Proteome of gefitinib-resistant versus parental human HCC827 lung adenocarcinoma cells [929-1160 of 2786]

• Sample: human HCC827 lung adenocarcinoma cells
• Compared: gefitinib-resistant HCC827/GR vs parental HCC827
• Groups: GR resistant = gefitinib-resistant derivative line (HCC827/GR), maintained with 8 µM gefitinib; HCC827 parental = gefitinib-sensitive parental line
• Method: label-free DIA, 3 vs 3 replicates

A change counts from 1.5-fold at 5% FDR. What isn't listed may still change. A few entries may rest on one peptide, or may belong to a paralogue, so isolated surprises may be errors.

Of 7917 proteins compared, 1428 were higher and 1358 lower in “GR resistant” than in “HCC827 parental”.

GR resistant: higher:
CDKN1B (Cyclin-dependent kinase inhibitor 1B): 3.2x, q=0.0008; ASL (Argininosuccinate lyase): 3.1x, q=4e-05; UBE2H (Ubiquitin-conjugating enzyme E2 H): 3.1x, q=0.0001; CARS2 (Probable cysteine--tRNA ligase, mitochondrial): 3.1x, q=0.0001; SMARCA1 (SWI/SNF-related matrix-associated actin-dependent regulator of chromatin subfamily A member 1): 3.1x, q=0.01; SUCLG2 (Succinate--CoA ligase [GDP-forming] subunit beta, mitochondrial): 3.1x, q=5e-05; STK32C (Serine/threonine-protein kinase 32C): 3.1x, q=0.02; LAMP1 (Lysosome-associated membrane glycoprotein 1): 3.1x, q=0.004; TRAPPC6A (Trafficking protein particle complex subunit 6A): 3.1x, q=0.02; PRKAR1B (cAMP-dependent protein kinase type I-beta regulatory subunit): 3.1x, q=0.0003; MICAL1 ([F-actin]-monooxygenase MICAL1): 3.1x, q=0.002; ABCC2 (ATP-binding cassette sub-family C member 2): 3.1x, q=0.0001; GNPDA1 (Glucosamine-6-phosphate deaminase 1): 3.1x, q=0.003; SLC38A7 (Sodium-coupled neutral amino acid transporter 7): 3.1x, q=0.0006; NDFIP2 (NEDD4 family-interacting protein 2): 3.1x, q=0.001; IL18 (Interleukin-18): 3.1x, q=0.0003; ACADS (Short-chain specific acyl-CoA dehydrogenase, mitochondrial): 3.1x, q=0.001; C11orf54 (Ester hydrolase C11orf54): 3.1x, q=0.0004; NTAN1 (Protein N-terminal asparagine amidohydrolase): 3.1x, q=0.0005; MYLK (Myosin light chain kinase, smooth muscle): 3.1x, q=5e-05; CDK5 (Cyclin-dependent kinase 5): 3.1x, q=0.005.
TYMP (Thymidine phosphorylase): 3.1x, q=0.0001; TPM1 (Tropomyosin alpha-1 chain): 3x, q=0.005; FGF2 (Fibroblast growth factor 2): 3x, q=0.002; TSPAN9 (Tetraspanin-9): 3x, q=0.003; TTC38 (Tetratricopeptide repeat protein 38): 3x, q=0.0004; NOL3 (Nucleolar protein 3): 3x, q=0.009; UAP1L1 (UDP-N-acetylhexosamine pyrophosphorylase-like protein 1): 3x, q=0.0003; IARS2 (Isoleucine--tRNA ligase, mitochondrial): 3x, q=0.01; FMNL2 (Formin-like protein 2): 3x, q=0.0004; NMT2 (Glycylpeptide N-tetradecanoyltransferase 2): 3x, q=0.003; SH3BP2 (SH3 domain-binding protein 2): 3x, q=0.0006; TMEM106B (Transmembrane protein 106B): 3x, q=0.004; FBXL8 (F-box/LRR-repeat protein 8): 3x, q=0.002; SLC17A5 (Sialin): 3x, q=0.0006; NR2F2 (COUP transcription factor 2): 3x, q=0.0005; CTIF (CBP80/20-dependent translation initiation factor): 3x, q=0.006; RTN4 (Reticulon-4): 3x, q=0.0002; ACAD10 (Acyl-CoA dehydrogenase family member 10): 3x, q=8e-05; FAM162A (Protein FAM162A): 3x, q=0.0001; ATP13A3 (Polyamine-transporting ATPase 13A3): 3x, q=6e-05; SMPD1 (Sphingomyelin phosphodiesterase): 3x, q=0.0003.
CD63 (CD63 antigen): 3x, q=0.008; CYB5R3 (NADH-cytochrome b5 reductase 3): 3x, q=0.0001; TBC1D13 (TBC1 domain family member 13): 2.9x, q=6e-05; IQCJ-SCHIP1/SCHIP1 (IQCJ-SCHIP1 readthrough transcript protein): 2.9x, q=0.004; PCCA (Propionyl-CoA carboxylase alpha chain, mitochondrial): 2.9x, q=0.0001; SLC35D1 (Nucleotide sugar transporter SLC35D1): 2.9x, q=0.0007; MYLK2 (Myosin light chain kinase 2, skeletal/cardiac muscle): 2.9x, q=0.002; PTTG1IP (Pituitary tumor-transforming gene 1 protein-interacting protein): 2.9x, q=6e-05; HAGH (Hydroxyacylglutathione hydrolase, mitochondrial): 2.9x, q=0.0004; RAB11FIP5 (Rab11 family-interacting protein 5): 2.9x, q=0.0002; GPAT4 (Glycerol-3-phosphate acyltransferase 4): 2.9x, q=0.02; SLC2A13 (Proton myo-inositol cotransporter): 2.9x, q=0.02; COL4A2 (Collagen alpha-2(IV) chain): 2.9x, q=0.0007; PLXNA3 (Plexin-A3): 2.9x, q=0.004; TNFRSF10D (Tumor necrosis factor receptor superfamily member 10D): 2.9x, q=0.007; RRAGD (Ras-related GTP-binding protein D): 2.9x, q=0.02; PTPN13 (Tyrosine-protein phosphatase non-receptor type 13): 2.9x, q=8e-05; STK17A (Serine/threonine-protein kinase 17A): 2.9x, q=0.0002; ITGB3 (Integrin beta-3): 2.9x, q=0.004; SYNRG (Synergin gamma): 2.9x, q=8e-05; ULK1 (Serine/threonine-protein kinase ULK1): 2.9x, q=0.005.
DEF8 (Differentially expressed in FDCP 8 homolog): 2.9x, q=0.0009; CLCN7 (H(+)/Cl(-) exchange transporter 7): 2.9x, q=0.0001; ICAM1 (Intercellular adhesion molecule 1): 2.9x, q=5e-05; TM7SF3 (Transmembrane 7 superfamily member 3): 2.9x, q=0.05; PTPRF (Receptor-type tyrosine-protein phosphatase F): 2.9x, q=0.03; VDAC1 (Non-selective voltage-gated ion channel VDAC1): 2.9x, q=7e-05; TOMM40L (Mitochondrial import receptor subunit TOM40B): 2.9x, q=0.002; SLC4A4 (Electrogenic sodium bicarbonate cotransporter 1): 2.9x, q=0.0003; CAVIN3 (Caveolae-associated protein 3): 2.9x, q=0.0001; HSPB8 (Heat shock protein beta-8): 2.9x, q=0.03; KRT8 (Keratin, type II cytoskeletal 8): 2.9x, q=5e-05.

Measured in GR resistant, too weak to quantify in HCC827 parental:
CRACD (Capping protein-inhibiting regulator of actin dynamics): 3/3 replicates; RAB9B (Ras-related protein Rab-9B): 3/3 replicates; FMNL1 (Formin-like protein 1): 3/3 replicates; ADAM22 (Disintegrin and metalloproteinase domain-containing protein 22): 3/3 replicates; NCR3LG1 (Natural cytotoxicity triggering receptor 3 ligand 1): 3/3 replicates; CD82 (CD82 antigen): 3/3 replicates; CDCA7L (Cell division cycle-associated 7-like protein): 3/3 replicates; TM4SF4 (Transmembrane 4 L6 family member 4): 3/3 replicates; ZEB1 (Zinc finger E-box-binding homeobox 1): 3/3 replicates; DOCK10 (Dedicator of cytokinesis protein 10): 3/3 replicates.

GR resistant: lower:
NCAPD3 (Condensin-2 complex subunit D3): 2.8x, q=0.001; PNP (Purine nucleoside phosphorylase): 2.8x, q=0.0001; C1orf52 (UPF0690 protein C1orf52): 2.7x, q=0.0006; IGFBP3 (Insulin-like growth factor-binding protein 3): 2.7x, q=0.008; DDX60 (Probable ATP-dependent RNA helicase DDX60): 2.7x, q=0.0007; SARG (Specifically androgen-regulated gene protein): 2.7x, q=0.0002; CEP44 (Centrosomal protein of 44 kDa): 2.7x, q=0.008; SLCO4A1 (Solute carrier organic anion transporter family member 4A1): 2.7x, q=0.0005; MET (Hepatocyte growth factor receptor): 2.7x, q=0.0001.
TELO2 (Telomere length regulation protein TEL2 homolog): 2.7x, q=5e-05; POLA2 (DNA polymerase alpha subunit B): 2.7x, q=0.0002; IRF2BP2 (Interferon regulatory factor 2-binding protein 2): 2.7x, q=0.0001; GINS4 (DNA replication complex GINS protein SLD5): 2.7x, q=0.0008; ATP6AP2 (Renin receptor): 2.7x, q=0.0002; SAMD1 (Sterile alpha motif domain-containing protein 1): 2.7x, q=0.001; NASP (Nuclear autoantigenic sperm protein): 2.7x, q=8e-05; H3C1/H3C15 (Histone H3.1): 2.7x, q=0.003; RNF114 (E3 ubiquitin-protein ligase RNF114): 2.7x, q=0.02.
WDR46 (WD repeat-containing protein 46): 2.7x, q=0.0001; NR2C2 (Nuclear receptor subfamily 2 group C member 2): 2.6x, q=0.04; IRF6 (Interferon regulatory factor 6): 2.6x, q=0.0008; LSR (Lipolysis-stimulated lipoprotein receptor): 2.6x, q=0.0003; ARFRP1 (ADP-ribosylation factor-related protein 1): 2.6x, q=0.003; CHLSN (Protein cholesin): 2.6x, q=0.0004; TIMM17A (Mitochondrial import inner membrane translocase subunit Tim17-A): 2.6x, q=0.03; DNTTIP2 (Deoxynucleotidyltransferase terminal-interacting protein 2): 2.6x, q=0.0004; DDX24 (ATP-dependent RNA helicase DDX24): 2.6x, q=9e-05.
TLCD1 (TLC domain-containing protein 1): 2.6x, q=0.003; UTP11 (Probable U3 small nucleolar RNA-associated protein 11): 2.6x, q=0.001; MCM2 (DNA replication licensing factor MCM2): 2.6x, q=0.0001; SMC4 (Structural maintenance of chromosomes protein 4): 2.6x, q=6e-05; SBNO1 (Protein strawberry notch homolog 1): 2.6x, q=0.007; CCDC97 (Coiled-coil domain-containing protein 97): 2.6x, q=0.03; CENPB (Major centromere autoantigen B): 2.6x, q=0.002; BCAR3 (Breast cancer anti-estrogen resistance protein 3): 2.6x, q=0.0008; NFKB1 (Nuclear factor NF-kappa-B p105 subunit): 2.6x, q=0.03.
ERCC6L (DNA excision repair protein ERCC-6-like): 2.6x, q=0.0002; STON2 (Stonin-2): 2.6x, q=0.01; MCM3 (DNA replication licensing factor MCM3): 2.6x, q=0.0001; TIMP1 (Metalloproteinase inhibitor 1): 2.6x, q=0.01; CRCP (DNA-directed RNA polymerase III subunit RPC9): 2.5x, q=0.009; ACSL1 (Long-chain-fatty-acid--CoA ligase 1): 2.5x, q=0.0006; SMC6 (Structural maintenance of chromosomes protein 6): 2.5x, q=0.05; RSBN1L (Lysine-specific demethylase RSBN1L): 2.5x, q=0.02; DENND2D (DENN domain-containing protein 2D): 2.5x, q=0.03.
H4C1 (Histone H4): 2.5x, q=0.0001; VMA21 (Vacuolar ATPase assembly integral membrane protein VMA21): 2.5x, q=0.0002; SMC2 (Structural maintenance of chromosomes protein 2): 2.5x, q=9e-05; CHEK1 (Serine/threonine-protein kinase Chk1): 2.5x, q=0.004; SMPDL3B (Acid sphingomyelinase-like phosphodiesterase 3b): 2.5x, q=0.001; MEA1 (Male-enhanced antigen 1): 2.5x, q=0.02; NOL8 (Nucleolar protein 8): 2.5x, q=0.008; ATG2B (Autophagy-related protein 2 homolog B): 2.5x, q=0.0002; CYP2S1 (Cytochrome P450 2S1): 2.5x, q=0.002.
KLF16 (Krueppel-like factor 16): 2.5x, q=0.008; NCAPH (Condensin complex subunit 2): 2.5x, q=0.0007; DHX33 (ATP-dependent RNA helicase DHX33): 2.5x, q=0.05; COA7 (Cytochrome c oxidase assembly factor 7): 2.5x, q=0.0008; CD109 (CD109 antigen): 2.5x, q=6e-05; H2BC26 (Histone H2B type 3-B): 2.5x, q=0.0003; SNX18 (Sorting nexin-18): 2.5x, q=0.006; GALNT7 (N-acetylgalactosaminyltransferase 7): 2.5x, q=0.0001; ZNF551 (Zinc finger protein 551): 2.5x, q=0.04.
RFC5 (Replication factor C subunit 5): 2.5x, q=0.0004; CEP55 (Centrosomal protein of 55 kDa): 2.5x, q=0.02; FADS1 (Acyl-CoA (8-3)-desaturase): 2.5x, q=0.03; RRP9 (U3 small nucleolar RNA-interacting protein 2): 2.4x, q=0.001; PINX1 (PIN2/TERF1-interacting telomerase inhibitor 1): 2.4x, q=0.002; CPSF4 (Cleavage and polyadenylation specificity factor subunit 4): 2.4x, q=0.009; RRP36 (Ribosomal RNA processing protein 36 homolog): 2.4x, q=0.002; IRF2BPL (Probable E3 ubiquitin-protein ligase IRF2BPL): 2.4x, q=0.0002; NOP14 (Nucleolar protein 14): 2.4x, q=0.0002.
DNMBP (Dynamin-binding protein): 2.4x, q=0.0004; RPUSD1 (RNA pseudouridylate synthase domain-containing protein 1): 2.4x, q=0.006.

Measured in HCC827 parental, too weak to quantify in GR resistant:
ATF6B (Cyclic AMP-dependent transcription factor ATF-6 beta): 3/3 replicates; KIF18B (Kinesin-like protein KIF18B): 3/3 replicates; C1QTNF6 (Complement C1q tumor necrosis factor-related protein 6): 3/3 replicates; INTS6L (Integrator complex subunit 6-like): 3/3 replicates; MACC1 (Metastasis-associated in colon cancer protein 1): 3/3 replicates; LRR1 (Leucine-rich repeat protein 1): 3/3 replicates; POLR3G (DNA-directed RNA polymerase III subunit RPC7): 3/3 replicates; TFAP2A (Transcription factor AP-2-alpha): 3/3 replicates; OAS2 (2'-5'-oligoadenylate synthase 2): 3/3 replicates; CES1P1 (Putative inactive carboxylesterase 4): 3/3 replicates; DONSON (Protein downstream neighbor of Son): 3/3 replicates; GRHL1 (Grainyhead-like protein 1 homolog): 3/3 replicates; TNFAIP3 (Tumor necrosis factor alpha-induced protein 3): 3/3 replicates; TADA1 (Transcriptional adapter 1): 3/3 replicates; CDCA7 (Cell division cycle-associated protein 7): 3/3 replicates; NARF (Nuclear prelamin A recognition factor): 3/3 replicates; ZNF267 (Zinc finger protein 267): 3/3 replicates; B3GNT6 (Acetylgalactosaminyl-O-glycosyl-glycoprotein beta-1,3-N-acetylglucosaminyltransferase): 3/3 replicates.
PCGF3 (Polycomb group RING finger protein 3): 3/3 replicates; CDKN3 (Cyclin-dependent kinase inhibitor 3): 3/3 replicates; PLEKHS1 (Pleckstrin homology domain-containing family S member 1): 3/3 replicates; FIRRM (FIGNL1-interacting regulator of recombination and mitosis): 3/3 replicates; COQ4 (Ubiquinone biosynthesis protein COQ4 homolog, mitochondrial): 3/3 replicates; RMI2 (RecQ-mediated genome instability protein 2): 3/3 replicates; ABCG2 (Broad substrate specificity ATP-binding cassette transporter ABCG2): 3/3 replicates; ST8SIA4 (CMP-N-acetylneuraminate-poly-alpha-2,8-sialyltransferase): 3/3 replicates; POC1A (POC1 centriolar protein homolog A): 3/3 replicates; DDX11 (ATP-dependent DNA helicase DDX11): 3/3 replicates; CENPL (Centromere protein L): 3/3 replicates; STEAP1 (STEAP1 protein): 3/3 replicates; USP37 (Ubiquitin carboxyl-terminal hydrolase 37): 3/3 replicates; RBL1 (Retinoblastoma-like protein 1): 3/3 replicates; MEGF9 (Multiple epidermal growth factor-like domains protein 9): 3/3 replicates; CDC7 (Cell division cycle 7-related protein kinase): 3/3 replicates; PPP1R14D (Protein phosphatase 1 regulatory subunit 14D): 3/3 replicates; ITPRIPL2 (Inositol 1,4,5-trisphosphate receptor-interacting protein-like 2): 3/3 replicates.
ARMC7 (Armadillo repeat-containing protein 7): 3/3 replicates; STYX (Serine/threonine/tyrosine-interacting protein): 3/3 replicates; MILR1 (Allergin-1): 3/3 replicates; CEACAM5 (Cell adhesion molecule CEACAM5): 3/3 replicates; ENOX2 (Ecto-NOX disulfide-thiol exchanger 2): 3/3 replicates; CCNF (Cyclin-F): 3/3 replicates; TEDC1 (Tubulin epsilon and delta complex protein 1): 3/3 replicates; MYBL2 (Myb-related protein B): 3/3 replicates; PNMA1 (Paraneoplastic antigen Ma1): 3/3 replicates; HMGXB4 (HMG domain-containing protein 4): 3/3 replicates; MFHAS1 (Malignant fibrous histiocytoma-amplified sequence 1): 3/3 replicates; SOCS2 (Suppressor of cytokine signaling 2): 3/3 replicates; FBRS (Probable fibrosin-1): 3/3 replicates; ADNP2 (Activity-dependent neuroprotector homeobox protein 2): 3/3 replicates; ZNF761 (Zinc finger protein 761): 3/3 replicates; CST6 (Cystatin-M): 3/3 replicates; CEP20 (Centrosomal protein 20): 3/3 replicates; PAK6 (Serine/threonine-protein kinase PAK 6): 3/3 replicates.
ADCY3 (Adenylate cyclase type 3): 3/3 replicates; GLI3 (Transcriptional activator GLI3): 3/3 replicates; NECTIN4 (Nectin-4): 3/3 replicates; SPIN4 (Spindlin-4): 3/3 replicates; SNRK (SNF-related serine/threonine-protein kinase): 3/3 replicates; OAS1 (2'-5'-oligoadenylate synthase 1): 3/3 replicates; NXT2 (NTF2-related export protein 2): 3/3 replicates; SFR1 (Swi5-dependent recombination DNA repair protein 1 homolog): 3/3 replicates; MAML1 (Mastermind-like protein 1): 3/3 replicates; RAB15 (Ras-related protein Rab-15): 3/3 replicates; MUS81 (Structure-specific endonuclease subunit MUS81): 3/3 replicates; OASL (2'-5'-oligoadenylate synthase-like protein): 3/3 replicates; OIP5 (Protein Mis18-beta): 3/3 replicates; SHPRH (E3 ubiquitin-protein ligase SHPRH): 3/3 replicates; R3HCC1 (R3H and coiled-coil domain-containing protein 1): 3/3 replicates; SHQ1 (Protein SHQ1 homolog): 3/3 replicates; GGT5 (Glutathione hydrolase 5 proenzyme): 3/3 replicates; MCM8 (DNA helicase MCM8): 3/3 replicates.
CPLX2 (Complexin-2): 3/3 replicates; ELK1 (ETS domain-containing protein Elk-1): 3/3 replicates.